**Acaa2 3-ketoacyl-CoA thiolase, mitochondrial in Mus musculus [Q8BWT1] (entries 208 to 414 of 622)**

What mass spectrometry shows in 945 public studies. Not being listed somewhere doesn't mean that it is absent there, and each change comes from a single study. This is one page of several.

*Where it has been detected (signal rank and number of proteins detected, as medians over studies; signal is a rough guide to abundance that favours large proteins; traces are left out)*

• AML12 cells; #650 of 4100 (3 studies, 510 to 980)
• intestinal crypt (Paneth cell-enriched); #320 of 1000 (1 study)
• ileum (Mus musculus with Schistosoma mansoni); #340 of 1100 (1 study)
• nucleus pulposus; #690 of 4300 (1 study)
• monocytic MDSCs; #460 of 1900 (1 study)
• hypothalamus; #660 of 3900 (9 studies, middle half 520 to 750)
• hippocampus; #690 of 4100 (47 studies, middle half 550 to 870)
• activated CD4+ T cells; #740 of 4600 (2 studies, 680 to 790)
• saliva; #570 of 2700 (1 study)
• colonic mucus; #420 of 1500 (1 study)
• cytotoxic T cells; #880 of 6600 (5 studies, 760 to 1000)
• BV-2 cells; #850 of 6000 (5 studies, 710 to 1300)
• ventral tegmental area; #630 of 3200 (1 study)
• feces (microbial community with Mus musculus); #250 of 530 (2 studies, 190 to 310)
• macrophages; #820 of 5500 (2 studies, 570 to 1100)
• blood basophils; #680 of 3700 (1 study)
• prefrontal cortex; #840 of 5600 (4 studies, 470 to 1100)
• brain; #750 of 4400 (44 studies, middle half 640 to 910)
• cerebral cortex; #760 of 4400 (16 studies, middle half 650 to 1000)
• activated B cells; #1000 of 7800 (2 studies, 950 to 1100)
• AML cells; #860 of 5600 (1 study)
• bone marrow-derived macrophages; #680 of 3600 (13 studies, middle half 500 to 850)
• NIH-3T3 cells; #780 of 4600 (8 studies, middle half 620 to 1200)
• E0771 cells; #900 of 6000 (1 study)
• small mesenteric artery; #380 of 1100 (1 study)
• frontal cortex; #860 of 5400 (2 studies, 680 to 1000)
• bone marrow neutrophils; #720 of 3700 (4 studies, 200 to 860)
• intestinal dendritic cells; #280 of 580 (1 study)
• striatum; #830 of 4900 (10 studies, middle half 700 to 980)
• corpus callosum; #850 of 5100 (2 studies, 770 to 930)
• Hoxb8-FL cells; #610 of 2600 (1 study)
• lung endothelial cells; #360 of 900 (1 study)
• skeletal muscle endothelial cells; #340 of 810 (1 study)
• MEF cells; #860 of 5100 (1 study)
• bone marrow pro/pre-B cells; #780 of 4200 (1 study)
• retina; #750 of 3800 (14 studies, middle half 580 to 1200)
• cecal submucosal edema; #560 of 2100 (1 study)
• mIMCD-3 cells; #890 of 5100 (2 studies, 770 to 1000)
• cortical neurons; #920 of 5200 (8 studies, middle half 830 to 1200)
• tenocytes; #1000 of 6200 (1 study)
• RAW264.7 cells; #900 of 4900 (5 studies, 670 to 1300)
• cortical neurons (Mus musculus with West Nile virus); #910 of 4800 (1 study)
• cornea (Mus musculus with Homo sapiens); #380 of 830 (1 study)
• LSK hematopoietic stem and progenitor cells; #510 of 1500 (1 study)
• suprachiasmatic nucleus; #510 of 1500 (1 study)
• posterior presomitic mesoderm; #1100 of 7400 (1 study)
• pancreatic beta cells; #690 of 2700 (2 studies, 480 to 910)
• Th2 cells; #1100 of 7200 (2 studies, 580 to 1700)
• cortico-hippocampal neurons; #840 of 3800 (1 study)
• CGR8 cells; #1100 of 6000 (1 study)
• mixed forebrain culture; #790 of 3300 (1 study)
• LLC cells; #1000 of 5500 (1 study)
• cornea; #430 of 1000 (2 studies, 370 to 500)
• immortalized macrophages; #800 of 3400 (2 studies, 580 to 1000)
• pericytes; #970 of 5000 (1 study)
• cortex; #800 of 3400 (4 studies, 760 to 870)
• T-cell blasts; #890 of 4100 (1 study)
• embryonic fibroblasts; #980 of 5000 (25 studies, middle half 770 to 1200)
• ventral mesencephalon; #530 of 1500 (1 study)
• brainstem; #810 of 3300 (1 study)
• Hoxb8 progenitor cells; #980 of 4800 (1 study)
• activated T cells; #680 of 2300 (1 study)
• inhibitory forebrain neurons; #880 of 3800 (1 study)
• anterior presomitic mesoderm; #1300 of 7500 (1 study)
• bEnd.3 cells; #1100 of 5300 (2 studies, 1000 to 1100)
• Hoxb8-derived neutrophils; #910 of 3900 (1 study)
• cardiac endothelial cells; #680 of 2100 (1 study)
• cerebellum; #880 of 3600 (11 studies, middle half 620 to 1000)
• cancer-associated fibroblasts; #1100 of 5500 (1 study)
• medial forebrain bundle; #560 of 1500 (1 study)
• somites; #1300 of 7500 (1 study)
• peripheral nerve; #810 of 2900 (1 study)
• cultured hippocampal neurons; #1000 of 4400 (1 study)
• muscle stem cells; #1200 of 5900 (2 studies, 420 to 1900)
• peritoneal mast cells; #1000 of 4700 (1 study)
• Hepa 1-6 cells; #1200 of 6100 (2 studies, 1100 to 1300)
• MutuDC cells; #1300 of 6400 (1 study)
• nucleus accumbens; #650 of 1700 (4 studies, 530 to 950)
• GT1-7 cells; #980 of 3700 (1 study)
• hippocampal slice culture; #670 of 1800 (1 study)
• blood plasma; #790 of 2400 (1 study)
• gastruloids; #1100 of 5000 (1 study)
• dentate gyrus; #1000 of 3800 (2 studies, 720 to 1300)
• cecal contents (microbial community with Mus musculus); #690 of 1800 (1 study)
• primary neurons; #1600 of 9200 (1 study)
• head; #1200 of 5800 (1 study)
• cortical astrocytes; #1000 of 3900 (2 studies, 430 to 1600)
• lung adenocarcinoma cells; #1200 of 5500 (1 study)
• tear fluid; #610 of 1300 (2 studies, 540 to 670)
• caudate putamen; #660 of 1500 (1 study)
• lung tumor-derived cells; #740 of 1800 (1 study)
• embryo head; #1500 of 7400 (1 study)
• medial prefrontal cortex; #850 of 2400 (1 study)
• motor cortex; #800 of 2100 (1 study)
• spinal cord neural stem cells; #1300 of 5400 (1 study)
• calvarial osteoblasts; #1300 of 4800 (1 study)
• muscle satellite cells; #940 of 2700 (1 study)
• Neuro-2a cells; #1500 of 6900 (3 studies, 1400 to 1800)
• primary myoblasts; #1300 of 5000 (2 studies, 910 to 1700)
• neural retina; #1500 of 6200 (2 studies, 730 to 2200)
• mini-oocytes; #1500 of 6000 (1 study)
• RIL-175 cells; #830 of 1900 (1 study)
• J774A.1 cells; #1500 of 5900 (1 study)
• B16 cells; #1400 of 5600 (1 study)
• sperm; #1200 of 4200 (3 studies, 160 to 1300)
• MPC3 cells; #960 of 2500 (1 study)
• embryonic stem cells; #1400 of 5000 (25 studies, middle half 1200 to 1900)
• neural progenitor cells; #1300 of 4000 (2 studies, 330 to 2200)
• C2C12 myoblasts; #840 of 1700 (1 study)
• embryonic cerebral cortex; #1600 of 6200 (2 studies, 1300 to 1900)
• pluripotent stem cells; #1700 of 7000 (1 study)
• Ba/F3 cells; #1500 of 4900 (3 studies, 1000 to 1700)
• oocytes and preimplantation embryos; #1100 of 2600 (1 study)
• ML-1 cells; #1800 of 7000 (1 study)
• hippocampal CA pyramidal cell layer; #1400 of 3800 (1 study)
• spermatocytes; #1900 of 7000 (1 study)
• full-grown oocytes; #1300 of 3200 (2 studies)
• mast cells; #1900 of 6600 (1 study)
• oocytes; #1300 of 2800 (4 studies, 1100 to 1600)
• B16-F10 cells; #2000 of 7400 (1 study)
• CLU177 cells; #1600 of 4100 (1 study)
• dentate gyrus granule cell layer; #1500 of 3700 (1 study)
• Pfa1 cells; #1600 of 4100 (1 study)
• round spermatids; #1900 of 6100 (2 studies, 1400 to 2500)
• neocortex; #1800 of 5100 (1 study)
• 8-cell embryo; #1600 of 3900 (2 studies, 1100 to 2000)
• 1-cell embryo; #1200 of 2500 (1 study)
• pancreatic ductal adenocarcinoma xenograft (Homo sapiens with Mus musculus); #1300 of 2800 (1 study)
• morula; #1700 of 4300 (2 studies, 1500 to 1900)
• 2-cell embryo; #1200 of 2200 (1 study)
• BMA3.1A7 cells; #1900 of 5500 (1 study)
• 4-cell embryo; #1600 of 3600 (2 studies, 1200 to 1900)
• MH22a cells; #2100 of 6300 (1 study)
• RAW264.7 cells (Mus musculus with Streptococcus suis); #1400 of 2800 (1 study)
• late 2-cell embryo; #2000 of 5200 (2 studies, 1900 to 2100)
• cerebrospinal fluid; #1500 of 2800 (1 study)
• synovial fluid; #1300 of 2000 (1 study)
• MII oocytes; #2200 of 5200 (3 studies, 1500 to 2500)
• late 1-cell embryo; #2200 of 5200 (2 studies, 2000 to 2400)
• forebrain excitatory neurons; #2100 of 4700 (1 study)
• N9 microglia; #2600 of 6300 (1 study)
• embryo; #2400 of 5400 (2 studies, 1300 to 3400)
• retinal progenitor cells; #2300 of 4700 (1 study)
• MIN6 cells; #2600 of 5600 (2 studies, 1900 to 3300)
• Pfa1 embryonic fibroblasts; #1800 of 2800 (1 study)
• mammary xenograft tumor (Homo sapiens with Mus musculus); #3200 of 8100 (1 study)
• hippocampal graft (Homo sapiens with Mus musculus); #3700 of 7600 (1 study)
• NSC-34 cells; #3800 of 6300 (1 study)

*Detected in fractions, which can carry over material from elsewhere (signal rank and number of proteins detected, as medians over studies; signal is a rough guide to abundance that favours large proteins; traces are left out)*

• liver, nuclear extract; #3 of 6500 (1 study)
• primary hepatocytes, insoluble fraction; #4 of 2200 (1 study)
• brown adipose tissue, mitochondria; #3 of 1100 (7 studies, 2 to 6)
• liver, cytoplasm; #13 of 6600 (1 study)
• liver, mitochondria; #7 of 1600 (9 studies, middle half 5 to 10)
• liver, extracellular vesicles; #14 of 1400 (1 study)
• brown adipocytes, mitochondria; #22 of 3200 (1 study)
• liver, membranes; #27 of 3500 (1 study)
• small intestine, extracellular vesicles; #14 of 900 (1 study)
• heart, mitochondria; #16 of 890 (16 studies, middle half 9 to 30)
• heart, membranes; #36 of 3800 (2 studies, 30 to 41)
• kidney, nuclear extract; #51 of 7200 (1 study)
• heart, integral membranes; #22 of 1100 (1 study)
• kidney, extracted fraction; #43 of 2300 (1 study)
• bone marrow, membranes; #100 of 8500 (1 study)
• kidney tubular epithelial cells, mitochondria; #42 of 1400 (1 study)
• liver, extracellular matrix; #62 of 2800 (1 study)
• urinary bladder, integral membranes; #52 of 1800 (1 study)
• brain microvessels, microvascular fragments; #140 of 9100 (1 study)
• hepatocytes, culture medium; #59 of 1400 (1 study)
• lung, nuclear extract; #140 of 7400 (1 study)
• heart left ventricle, soluble fraction; #100 of 3800 (1 study)
• liver, nucleus; #88 of 2800 (1 study)
• lung, integral membranes; #79 of 2200 (1 study)
• mesothelial cells, membranes; #150 of 6000 (1 study)
• gastrocnemius muscle, soluble fraction; #130 of 4300 (1 study)
• kidney, mitochondria; #66 of 1100 (2 studies, 40 to 91)
• skeletal muscle, cytosol; #75 of 1500 (1 study)
• skeletal muscle, mitochondria; #40 of 340 (3 studies, 29 to 57)
• liver, post-nuclear supernatant; #160 of 3800 (1 study)
• intestine, integral membranes; #120 of 1900 (1 study)
• C2C12 cells, cytoplasm; #220 of 6900 (1 study)
• primary hepatocytes, culture medium; #140 of 2900 (1 study)
• pancreas, soluble fraction; #170 of 4000 (1 study)
• spleen, integral membranes; #130 of 2200 (1 study)
• skeletal muscle, integral membranes; #94 of 1100 (1 study)
• intestinal organoids, mitochondria; #150 of 2700 (1 study)
• skeletal muscle, myofibrillar fraction; #95 of 1100 (1 study)
• heart, decellularized extracellular matrix; #150 of 2600 (1 study)
• lung, soluble fraction; #130 of 1900 (1 study)
• dental epithelium, nucleus; #140 of 2000 (1 study)
• triceps brachii muscle, myofibrillar fraction; #66 of 460 (1 study)
• kidney, integral membranes; #140 of 1700 (1 study)
• triceps brachii muscle, soluble fraction; #90 of 720 (1 study)
• Engelbreth-Holm-Swarm sarcoma, extracellular matrix; #150 of 1600 (1 study)
• lung, insoluble fraction; #170 of 2000 (1 study)
• striatum, synaptic mitochondria; #140 of 1000 (1 study)
• gonadal white adipocytes, culture medium; #380 of 6900 (1 study)
• embryonic fibroblasts, chromatin gradient fraction 4; #220 of 1900 (1 study)
• Matrigel, extracellular matrix; #110 of 460 (1 study)
• dental epithelium, cytoplasm; #140 of 790 (1 study)
• cerebral cortex, synaptoneurosomes; #380 of 5500 (2 studies, 350 to 410)
• skeletal muscle, soluble fraction; #300 of 3100 (1 study)
• brain, synaptoneurosomes; #360 of 4300 (1 study)
• splenic dendritic cells, intracellular compartment; #210 of 1500 (1 study)
• brain, mitochondria; #280 of 2400 (3 studies, 220 to 350)
• skeletal muscle, insoluble fraction; #250 of 1800 (1 study)
• induced regulatory T cells, cell surface; #290 of 2400 (1 study)
• embryonic fibroblasts, membranes; #410 of 3700 (1 study)